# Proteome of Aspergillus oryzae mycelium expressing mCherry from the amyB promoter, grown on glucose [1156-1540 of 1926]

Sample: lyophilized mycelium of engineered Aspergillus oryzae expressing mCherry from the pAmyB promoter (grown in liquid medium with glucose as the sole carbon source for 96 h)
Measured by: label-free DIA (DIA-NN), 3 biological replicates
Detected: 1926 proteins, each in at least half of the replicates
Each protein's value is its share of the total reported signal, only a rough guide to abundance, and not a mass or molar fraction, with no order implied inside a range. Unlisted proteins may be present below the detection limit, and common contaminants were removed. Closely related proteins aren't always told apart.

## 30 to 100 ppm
abnC – Probable arabinan endo-1,5-alpha-L-arabinosidase C [Q2U1X8]
aclH – Flavin-dependent halogenase aclH [Q2UPC7]
AO090001000073 – DNA, SC001 [Q2UP83]
AO090001000152 – TauD domain-containing protein [Q2UP14]
AO090001000154 – MFS domain-containing protein [Q2UP12]
AO090001000162 – Aldedh domain-containing protein [Q2UP04]
AO090001000186 – VOC domain-containing protein [Q2UNY1]
AO090001000219 – Stress-response A/B barrel domain-containing protein [Q2UNV3]
AO090001000255 – PKS_ER domain-containing protein [Q2UNS1]
AO090001000304 – HIG1 domain-containing protein [Q2UNM5]
AO090001000378 – DNA, SC001 [Q2UNG3]
AO090001000416 – SWIB domain-containing protein [Q2UNC9]
AO090001000426 – Riboflavin synthase [Q2UNB9]
AO090001000481 – PB1 domain-containing protein [Q2UN72]
AO090001000526 – DNA, SC001 [Q2UN30]
AO090001000561 – Nicotinamide-nucleotide adenylyltransferase [Q2UMZ5]
AO090001000562 – HECT domain-containing protein [Q2UMZ4]
AO090002_m0180 – Ribosomal protein S5 [H9CNV6]
AO090003000017 – FAA_hydrolase domain-containing protein [Q2UMF8]
AO090003000133 – Protein kinase domain-containing protein [Q2UM55]
AO090003000140 – Lactoylglutathione lyase [Q2UM50]
AO090003000141 – DNA, SC003 [Q2UM49]
AO090003000167 – MFS domain-containing protein [Q2UM27]
AO090003000180 – DNA, SC003 [Q2UM16]
AO090003000369 – ENTH domain-containing protein [Q2ULL0]
AO090003000418 – DNA, SC003 [Q2ULG7]
AO090003000457 – SBDS domain-containing protein [Q2ULD1]
AO090003000467 – DNA, SC003 [Q2ULC1]
AO090003000491 – DNA-directed RNA polymerase subunit [Q2ULA0]
AO090003000514 – DNA, SC003 [Q2UL81]
AO090003000557 – SurE domain-containing protein [Q2UL42]
AO090003000628 – DNA, SC003 [Q2UKX9]
AO090003000686 – Macro_2 domain-containing protein [Q2UKT2]
AO090003000732 – CUE domain-containing protein [Q2UKN8]
AO090003000770 – Glycos_transf_1 domain-containing protein [Q2UKK5]
AO090003000773 – DUF2235 domain-containing protein [Q2UKK2]
AO090003000860 – DNA, SC003 [Q2UKC9]
AO090003000876 – DNA, SC003 [Q2UKB6]
AO090003000906 – AlcB domain-containing protein [Q2UK92]
AO090003000907 – DNA, SC003 [Q2UK91]
AO090003000920 – SPX domain-containing protein [Q2UK79]
AO090003000929 – Iso_dh domain-containing protein [Q2UK70]
AO090003000963 – CBFD_NFYB_HMF domain-containing protein [Q2UK39]
AO090003000978 – DNA, SC003 [Q2UK27]
AO090003000979 – SurE domain-containing protein [Q2UK26]
AO090003000999 – UBIQUITIN_CONJUGAT_2 domain-containing protein [Q2UK07]
AO090003001091 – DNA, SC003 [Q2UJS8]
AO090003001099 – xanthine dehydrogenase [Q2UJS1]
AO090003001106 – Calmodulin [Q2UJR5]
AO090003001114 – Peptidase S59 domain-containing protein [Q2UJQ9]
AO090003001164 – sphinganine-1-phosphate aldolase [Q2UJL4]
AO090003001168 – DNA, SC003 [Q2UJL1]
AO090003001194 – HPt domain-containing protein [Q2UJI9]
AO090003001201 – DNA, SC003 [Q2UJI2]
AO090003001205 – Signal recognition particle subunit SRP72 [Q2UJI0]
AO090003001230 – Clathrin light chain [Q2UJG2]
AO090003001239 – DNA, SC003 [Q2UJF4]
AO090003001255 – DNA, SC003 [Q2UJE0]
AO090003001347 – DNA, SC003 [Q2UJ58]
AO090003001389 – IMP-specific 5'-nucleotidase 1 [Q2UJ18]
AO090005000435 – SEC7 domain-containing protein [Q2USG6]
AO090005000443 – CNH domain-containing protein [Q2USF8]
AO090005000444 – 6PF2K domain-containing protein [Q2USF7]
AO090005000459 – Calmodulin [Q2USE3]
AO090005000546 – PKS_ER domain-containing protein [Q2US71]
AO090005000590 – Protein phosphatase PP2A regulatory subunit B [Q2US32]
AO090005000615 – Signal peptidase complex subunit 2 [Q2US08]
AO090005000620 – DNA, SC005 [Q2US03]
AO090005000623 – TPR_REGION domain-containing protein [Q2US00]
AO090005001065 – Thioredoxin [Q2UQX3]
AO090005001114 – Coatomer subunit delta [Q2UQT2]
AO090005001144 – DNA, SC005 [Q2UQQ6]
AO090005001176 – DNA, SC005 [Q2UQN1]
AO090005001293 – Protein kinase domain-containing protein [Q2UQD6]
AO090005001312 – DNA, SC005 [Q2UQC1]
AO090005001331 – Rhodanese domain-containing protein [Q2UQA5]
AO090005001384 – EHN domain-containing protein [Q2UQ56]
AO090005001390 – DNA, SC005 [Q2UQ50]
AO090005001408 – SH3 domain-containing protein [Q2UQ32]
AO090005001438 – Large ribosomal subunit protein mL53 [Q2UQ05]
AO090005001456 – Glycerophosphocholine acyltransferase 1 [Q2UPY8]
AO090005001477 – RPOL4c domain-containing protein [Q2UPW9]
AO090005001509 – DNA, SC005 [Q2UPU1]
AO090005001563 – DNA, SC005 [Q2UPP5]
AO090005001565 – DNA, SC005 [Q2UPP3]
AO090005001594 – CTP_transf_like domain-containing protein [Q2UPL6]
AO090005001616 – CUE domain-containing protein [Q2UPJ5]
AO090005001630 – mRNA stability protein [Q2UPI3]
AO090009000169 – DNA, SC009 [Q2UUU8]
AO090009000174 – FKS1_dom1 domain-containing protein [Q2UUU4]
AO090009000202 – H/ACA ribonucleoprotein complex subunit [Q2UUR9]
AO090009000226 – DNA, SC009 [Q2UUQ1]
AO090009000250 – DNA, SC009 [Q2UUN0]
AO090009000292 – PX domain-containing protein [Q2UUJ4]
AO090009000301 – DNA, SC009 [Q2UUI5]
AO090009000328 – RGS domain-containing protein [Q2UUG1]
AO090009000345 – DNA, SC009 [Q2UUE6]
AO090009000417 – Aldedh domain-containing protein [Q2UU85]
AO090009000472 – Chalcone_isomerase domain-containing protein [Q2UU39]
AO090009000496 – DNA, SC009 [Q2UU19]
AO090009000559 – DNA, SC009 [Q2UTX0]
AO090009000568 – Citrate synthase [Q2UTW1]
AO090009000579 – FAD-binding PCMH-type domain-containing protein [Q2UTV2]
AO090009000594 – DNA, SC009 [Q2UTU0]
AO090009000596 – DNA, SC009 [Q2UTT8]
AO090009000609 – Ribosomal_L5_C domain-containing protein [Q2UTS6]
AO090009000641 – 1-(5-phosphoribosyl)-5-[(5-phosphoribosylamino)methylideneamino] imidazole-4-carboxamide isomerase [Q2UTQ1]
AO090009000702 – Aspartokinase [Q2UTJ9]
AO090010000018 – DNA, SC010 [Q2TXT6]
AO090010000253 – Uncharacterized protein [Q2TX56]
AO090010000479 – DNA, SC010 [Q2TWP3]
AO090010000754 – DNA, SC010 [Q2TW02]
AO090010000772 – ditrans,polycis-polyprenyl diphosphate synthase [(2E,6E)-farnesyldiphosphate specific] [Q2TVY4]
AO090011000046 – Peptidase A1 domain-containing protein [Q2U1F7]
AO090011000139 – WW domain-containing protein [Q2U177]
AO090011000492 – ELYS domain-containing protein [Q2U0C7]
AO090011000534 – DNA, SC011 [Q2U095]
AO090011000550 – Protein YIP [Q2U081]
AO090011000574 – Non-specific serine/threonine protein kinase [Q2U061]
AO090011000579 – DNA, SC011 [Q2U056]
AO090011000598 – Branched-chain-amino-acid aminotransferase [Q2U042]
AO090011000606 – SH3 domain-containing protein [Q2U034]
AO090011000608 – Serine/threonine-protein kinase TOR [Q2U032]
AO090011000798 – W2 domain-containing protein [Q2TZM2]
AO090011000802 – SGNH_hydro domain-containing protein [Q2TZL8]
AO090011000843 – 1-acyl-sn-glycerol-3-phosphate acyltransferase [Q2TZI2]
AO090011000846 – DNA, SC011 [Q2TZH9]
AO090011000941 – DNA, SC011 [Q2TZ98]
AO090012000054 – ANK_REP_REGION domain-containing protein [Q2UDS3]
AO090012000119 – Pyrroline-5-carboxylate reductase [Q2UDM2]
AO090012000129 – D-lactate dehydratase [Q2UDL3]
AO090012000155 – Serine/threonine-protein phosphatase [Q2UDJ0]
AO090012000227 – DNA, SC012 [Q2UDC5]
AO090012000259 – Phosphotransferase [Q2UDA0]
AO090012000261 – Transcription initiation factor IIA subunit 2 [Q2UD99]
AO090012000334 – DNA, SC012 [Q2UD36]
AO090012000378 – glutathione transferase [Q2UCZ9]
AO090012000399 – Tryptophan--tRNA ligase, cytoplasmic [Q2UCY3]
AO090012000424 – DNA, SC012 [Q2UCW2]
AO090012000444 – SAM_MT_RSMB_NOP domain-containing protein [Q2UCU4]
AO090012000511 – DNA, SC012 [Q2UCN8]
AO090012000580 – Nup188_C domain-containing protein [Q2UCI1]
AO090012000626 – NADH-cytochrome b5 reductase [Q2UCE3]
AO090012000670 – DNA, SC012 [Q2UCA8]
AO090012000715 – DNA, SC012 [Q2UC70]
AO090012000764 – Glutamate--cysteine ligase [Q2UC30]
AO090012000782 – STAS domain-containing protein [Q2UC17]
AO090012000798 – Pribosyltran_N domain-containing protein [Q2UC02]
AO090012000824 – PARP-type domain-containing protein [Q2UBX7]
AO090012000829 – Lactamase_B domain-containing protein [Q2UBX2]
AO090012000866 – HTH La-type RNA-binding domain-containing protein [Q2UBU0]
AO090012000884 – APH domain-containing protein [Q2UBS6]
AO090012000905 – LsmAD domain-containing protein [Q2UBQ8]
AO090012000931 – Large ribosomal subunit protein bL17m [Q2UBN3]
AO090012001022 – MFS domain-containing protein [Q2UBF3]
AO090020000030 – TPR_REGION domain-containing protein [Q2U588]
AO090020000067 – Eukaryotic translation initiation factor 2A [Q2U554]
AO090020000125 – DNA, SC020 [Q2U511]
AO090020000341 – deoxyribose-phosphate aldolase [Q2U4H5]
AO090020000348 – DNA, SC020 [Q2U4G9]
AO090020000396 – DNA, SC020 [Q2U4C6]
AO090020000493 – DNA, SC020 [Q2U450]
AO090020000500 – DNA, SC020 [Q2U444]
AO090020000502 – DNA, SC020 [Q2U442]
AO090020000542 – DNA, SC020 [Q2U407]
AO090020000575 – DNA, SC020 [Q2U3X8]
AO090020000580 – DNA, SC020 [Q2U3X3]
AO090020000601 – MHD domain-containing protein [Q2U3V6]
AO090020000620 – DNA, SC020 [Q2U3U0]
AO090020000703 – GED domain-containing protein [Q2U3L9]
AO090023000072 – Cytochrome P450 monooxygenase otaC [Q2UIF7]
AO090023000124 – PlsC domain-containing protein [Q2UIB3]
AO090023000194 – COesterase domain-containing protein [Q2UI48]
AO090023000210 – NEDD8-activating enzyme E1 regulatory subunit [Q2UI32]
AO090023000238 – DNA, SC023 [Q2UI05]
AO090023000336 – Dolichyl-phosphate-mannose--protein mannosyltransferase [Q2UHS0]
AO090023000465 – DNA, SC023 [Q2UHF7]
AO090023000494 – UDENN domain-containing protein [Q2UHD0]
AO090023000500 – Nudix hydrolase domain-containing protein [Q2UHC5]
AO090023000584 – Synaptobrevin homolog YKT6 [Q2UH49]
AO090023000640 – DNA, SC023 [Q2UH04]
AO090023000690 – Dolichyl-diphosphooligosaccharide--protein glycosyltransferase subunit 2 [Q2UGV9]
AO090023000724 – Mannose-P-dolichol utilization defect 1 protein homolog [Q2UGT0]
AO090023000756 – Threonine dehydratase [Q2UGQ4]
AO090023000795 – Aa_trans domain-containing protein [Q2UGL7]
AO090023000796 – Mitochondrial pyruvate carrier [Q2UGL6]
AO090023000831 – Proteasome subunit beta [Q2UGI3]
AO090023000834 – GOLD domain-containing protein [Q2UGI0]
AO090023000839 – U-box domain-containing protein [Q2UGH5]
AO090023000853 – KH domain-containing protein [Q2UGG2]
AO090023000865 – DNA, SC023 [Q2UGF1]
AO090023000875 – DNA, SC023 [Q2UGE3]
AO090023000891 – DNA, SC023 [Q2UGC7]
AO090023000893 – Sphingolipid delta(4)-desaturase [Q2UGC5]
AO090023000897 – UBIQUITIN_CONJUGAT_2 domain-containing protein [Q2UGC1]
AO090023000955 – RRM domain-containing protein [Q2UG71]
AO090023000966 – Cytochrome b5 heme-binding domain-containing protein [Q2UG60]
AO090023000980 – Dipeptidyl peptidase 3 [Q2UG48]
AO090023000981 – DNA, SC023 [Q2UG47]
AO090023000989 – DNA, SC023 [Q2UG40]
AO090023001003 – CTP_transf_like domain-containing protein [Q2UG27]
AO090023001007 – Thioredoxin domain-containing protein [Q2UG24]
AO090026000039 – MFS domain-containing protein [Q2UFX6]
AO090026000203 – SF3b1 domain-containing protein [Q2UFH8]
AO090026000225 – DNA, SC026 [Q2UFF8]
AO090026000245 – Aminotran_1_2 domain-containing protein [Q2UFD9]
AO090026000255 – DNA, SC026 [Q2UFC9]
AO090026000265 – Phenylalanine--tRNA ligase, mitochondrial [Q2UFB9]
AO090026000289 – GYF domain-containing protein [Q2UFA1]
AO090026000291 – Aminotran_5 domain-containing protein [Q2UF99]
AO090026000361 – Translocation protein SEC62 [Q2UF40]
AO090026000373 – Glyco_hydro_63 domain-containing protein [Q2UF29]
AO090026000479 – HD domain-containing protein [Q2UEU3]
AO090026000490 – Galactose-1-phosphate uridylyltransferase [Q2UET5]
AO090026000495 – Nucleolar GTP-binding protein 1 [Q2UET1]
AO090026000517 – V-type proton ATPase subunit F [Q2UER1]
AO090026000523 – Aamy domain-containing protein [Q2UEQ6]
AO090026000531 – CDC73_C domain-containing protein [Q2UEP9]
AO090026000550 – DNA, SC026 [Q2UEN5]
AO090026000592 – DNA, SC026 [Q2UEJ5]
AO090026000601 – DNA, SC026 [Q2UEI8]
AO090026000606 – CTP synthase [Q2UEI3]
AO090026000612 – DNA, SC026 [Q2UEH9]
AO090026000643 – Aldo_ket_red domain-containing protein [Q2UEF1]
AO090026000662 – DNA, SC026 [Q2UED6]
AO090026000664 – RNA helicase [Q2UED4]
AO090026000687 – HTH myb-type domain-containing protein [Q2UEB6]
AO090026000820 – Glyco_transf_20 domain-containing protein [Q2UDZ5]
AO090026000826 – DNA, SC026 [Q2UDZ1]
AO090026000840 – 1-phosphatidylinositol 4-kinase [Q2UDX8]
AO090038000025 – DNA, SC038 [Q2U3I3]
AO090038000126 – Methyltransf_11 domain-containing protein [Q2U399]
AO090038000241 – IU_nuc_hydro domain-containing protein [Q2U309]
AO090038000268 – ethanolamine kinase [Q2U2Y5]
AO090038000288 – DNA, SC038 [Q2U2W8]
AO090038000337 – DNA, SC038 [Q2U2S6]
AO090038000387 – DNA, SC038 [Q2U2N3]
AO090038000452 – Translation machinery-associated protein 20 [Q2U2H7]
AO090038000467 – SSD domain-containing protein [Q2U2G2]
AO090038000535 – DNA, SC038 [Q2U2A8]
AO090038000632 – FAD-binding PCMH-type domain-containing protein [Q2U224]
AO090102000137 – DNA, SC102 [Q2UB27]
AO090102000205 – DNA, SC102 [Q2UAW5]
AO090102000274 – DNA, SC102 [Q2UAR5]
AO090102000297 – Thioredoxin domain-containing protein [Q2UAP6]
AO090102000392 – DNA, SC102 [Q2UAG7]
AO090102000476 – DNA, SC102 [Q2UAA5]
AO090102000488 – DNA, SC102 [Q2UA94]
AO090102000489 – NmrA domain-containing protein [Q2UA93]
AO090102000515 – 5'-3' exoribonuclease 1 [Q2UA72]
AO090102000528 – GOLD domain-containing protein [Q2UA62]
AO090102000539 – DNA, SC102 [Q2UA54]
AO090102000557 – Methylenetetrahydrofolate reductase [Q2UA39]
AO090102000567 – DNA, SC102 [Q2UA30]
AO090102000596 – DNA, SC102 [Q2UA02]
AO090102000612 – DNA, SC102 [Q2U9Y8]
AO090102000614 – Protein kinase domain-containing protein [Q2U9Y6]
AO090102000619 – DNA, SC102 [Q2U9Y2]
AO090102000629 – DNA, SC102 [Q2U9X3]
AO090102000633 – AMP-binding domain-containing protein [Q2U9X0]
AO090102000634 – DUF2012 domain-containing protein [Q2U9W9]
AO090103000044 – DNA, SC103 [Q2TYZ5]
AO090103000062 – DNA, SC103 [Q2TYY1]
AO090103000073 – DNA, SC103 [Q2TYX2]
AO090103000147 – DNA, SC103 [Q2TYQ9]
AO090103000338 – Purple acid phosphatase [Q2TY95]
AO090103000340 – DNA, SC103 [Q2TY93]
AO090103000443 – DNA, SC103 [Q2TY02]
AO090103000444 – DNA, SC103 [Q2TY01]
AO090103000485 – DNA, SC103 [Q2TXX0]
AO090120000040 – DNA, SC113 [Q2U6Y8]
AO090120000042 – DNA, SC113 [Q2U6Y6]
AO090120000052 – alpha,alpha-trehalase [Q2U6X8]
AO090120000137 – S1-like domain-containing protein [Q2U6Q5]
AO090120000175 – Copper transport protein [Q2U6M5]
AO090120000176 – FAD-binding FR-type domain-containing protein [Q2U6M4]
AO090120000183 – DNA, SC113 [Q2U6L9]
AO090120000205 – DNA, SC113 [Q2U6J9]
AO090120000210 – AB hydrolase-1 domain-containing protein [Q2U6J5]
AO090120000235 – Protein kinase domain-containing protein [Q2U6H5]
AO090120000261 – RRM domain-containing protein [Q2U6F2]
AO090120000306 – Large ribosomal subunit protein uL11m [Q2U6B5]
AO090120000313 – DNA, SC113 [Q2U6B0]
AO090120000314 – DNA, SC113 [Q2U6A9]
AO090120000316 – Protein kinase C [Q2U6A7]
AO090120000341 – Fe2OG dioxygenase domain-containing protein [Q2U684]
AO090120000370 – Amidohydro-rel domain-containing protein [Q2U658]
AO090120000404 – DNA, SC113 [Q2U629]
AO090120000408 – Lactamase_B domain-containing protein [Q2U626]
AO090120000500 – Pre-mRNA-processing factor 19 [Q2U5V2]
AO090120000502 – Tr-type G domain-containing protein [Q2U5V0]
AO090124000051 – Vacuolar calcium ion transporter [Q2U765]
AO090124000053 – Cation_ATPase_N domain-containing protein [Q2U763]
AO090138000132 – DNA, SC138 [Q2U1R1]
AO090166000081 – DNA, SC166 [Q2U9N3]
AO090206000077 – DNA, SC206 [Q2PIT0]
AO090206000078 – DNA, SC206 [Q2PIS9]
AO090206000084 – DNA, SC206 [Q2PIS4]
AO090206000115 – DNA, SC206 [Q2PIQ0]
AO090701000004 – Ribosomal_S10 domain-containing protein [Q2U9J7]
AO090701000023 – DNA, SC111 [Q2U9I0]
AO090701000030 – ABC transporter domain-containing protein [Q2U9H4]
AO090701000032 – DNA, SC111 [Q2U9H2]
AO090701000090 – Small ribosomal subunit protein uS9m [Q2U9C0]
AO090701000219 – J domain-containing protein [Q2U909]
AO090701000286 – DNA, SC111 [Q2U8U7]
AO090701000291 – TPR_REGION domain-containing protein [Q2U8U3]
AO090701000299 – S-adenosylmethionine synthase [Q2U8T6]
AO090701000598 – AMP-binding domain-containing protein [Q2U826]
AO090701000704 – MHD domain-containing protein [Q2U7T9]
AO090701000824 – Aldo_ket_red domain-containing protein [Q2U7I7]
AO090701000859 – Tyrosinase_Cu-bd domain-containing protein [Q2U7F6]
astA – Nonribosomal peptide synthetase astA [Q2UEK2]
astI – Sesquiterpene phosphatase astI [Q2UEL0]
atg18 – Autophagy-related protein 18 [Q2U6D5]
atg3 – Autophagy-related protein 3 [Q2U7R4]
atg4 – Probable cysteine protease atg4 [Q2U5B0]
caf17 – Iron-sulfur cluster assembly factor IBA57 homolog, mitochondrial [Q2U664]
casA – Metacaspase-1A [Q2UN81]
cia1 – Probable cytosolic iron-sulfur protein assembly protein 1 [Q2UPI0]
COQ6 – Ubiquinone biosynthesis monooxygenase COQ6, mitochondrial [Q2UUJ2]
dapA – Aspartyl aminopeptidase [Q2UPZ7]
dpp4 – Dipeptidyl peptidase 4 [Q2UH35]
end3 – Actin cytoskeleton-regulatory complex protein end3 [Q2UCH0]
fis1 – Mitochondrial fission 1 protein [Q2UF96]
fpr1 – FK506-binding protein 1 [Q2U316]
gmt1 – GDP-mannose transporter [Q2UTL1]
has1 – ATP-dependent RNA helicase has1 [Q2UUN6]
hat1 – Histone acetyltransferase type B catalytic subunit [Q2UEX1]
hcr1 – Eukaryotic translation initiation factor 3 subunit J [Q2UMC5]
lap1 – Leucine aminopeptidase 1 [Q2PIT3]
lia1 – Deoxyhypusine hydroxylase [Q2UMQ8]
LSM4 – U6 snRNA-associated Sm-like protein LSm4 [Q2UEX0]
mia40 – Mitochondrial intermembrane space import and assembly protein 40 [Q2USJ2]
mns1B – Mannosyl-oligosaccharide alpha-1,2-mannosidase 1B [Q2ULB2]
myoA – Myosin-1 [Q2US45]
PIM1 – Lon protease homolog, mitochondrial [Q2UEU9]
pob3 – FACT complex subunit pob3 [Q2USL9]
ppt1 – Serine/threonine-protein phosphatase T [Q2U919]
PSD1 – Phosphatidylserine decarboxylase proenzyme 1, mitochondrial [Q2UQS2]
sconC – E3 ubiquitin ligase complex SCF subunit sconC [Q5KU00]
spt16 – FACT complex subunit spt16 [Q2UBF1]
spt5 – Transcription elongation factor spt5 [Q2UGU3]
tvp23 – Golgi apparatus membrane protein tvp23 [Q2UUK2]
vps10 – Vacuolar protein sorting/targeting protein 10 [Q2TVY7]
xdhA – D-xylulose reductase A [Q86ZV0]

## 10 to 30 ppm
aclI – Probable aminotransferase aclI [Q2UPB9]
AO090001000240 – DNA, SC001 [Q2UNT4]
AO090001000300 – NADH-ubiquinone oxidoreductase [Q2UNM8]
AO090001000468 – Protein SDS23 [Q2UN82]
AO090003000235 – DNA, SC003 [Q2ULX2]
AO090003000386 – CRAL-TRIO domain-containing protein [Q2ULJ6]
AO090003001085 – DNA, SC003 [Q2UJT3]
AO090003001346 – WD_REPEATS_REGION domain-containing protein [Q2UJ59]
AO090005001412 – eIF2B_5 domain-containing protein [Q2UQ28]
AO090005001452 – Structural maintenance of chromosomes protein [Q2UPZ2]
AO090009000623 – DNA, SC009 [Q2UTR6]
AO090010000656 – N2227 domain-containing protein [Q2TW90]
AO090011000624 – DNA, SC011 [Q2U019]
AO090012000197 – rRNA biogenesis protein RRP5 [Q2UDF1]
AO090012000275 – Molybdopterin molybdenumtransferase [Q2UD86]
AO090012000468 – DNA, SC012 [Q2UCS3]
AO090012000641 – RNase III domain-containing protein [Q2UCD1]
AO090012000725 – alkaline phosphatase [Q2UC62]
AO090012000924 – RRM domain-containing protein [Q2UBP0]
AO090020000619 – Aminotran_5 domain-containing protein [Q2U3U1]
AO090023000240 – E3 ubiquitin-protein ligase PEP5 [Q2UI03]
AO090023000521 – CPSF_A domain-containing protein [Q2UHA6]
AO090026000327 – DNA, SC026 [Q2UF67]
AO090026000470 – BRO1 domain-containing protein [Q2UEV1]
AO090026000543 – Triosephosphate isomerase [Q2UEP1]
AO090038000301 – Non-specific serine/threonine protein kinase [Q2U2V7]
AO090038000313 – DNA, SC038 [Q2U2U7]
AO090038000606 – WD_REPEATS_REGION domain-containing protein [Q2U246]
AO090102000525 – Protein-serine/threonine kinase [Q2UA64]
AO090103000026 – Carboxypeptidase [Q2TZ11]
AO090120000255 – Nsp1_C domain-containing protein [Q2U6F7]
AO090120000479 – PPM-type phosphatase domain-containing protein [Q2U5W9]
AO090701000253 – THO complex subunit 2 [Q2U8X6]
AO090701000716 – BHLH domain-containing protein [Q2U7S8]
AO090701000835 – PlsC domain-containing protein [Q2U7H7]
CYP505A3 – Bifunctional cytochrome P450/NADPH--P450 reductase [Q2UNA2]
mde1 – Methylthioribulose-1-phosphate dehydratase [Q2UUH5]
npl4 – Nuclear protein localization protein 4 [Q2URI8]
tim54 – Mitochondrial import inner membrane translocase subunit tim54 [Q2UJY4]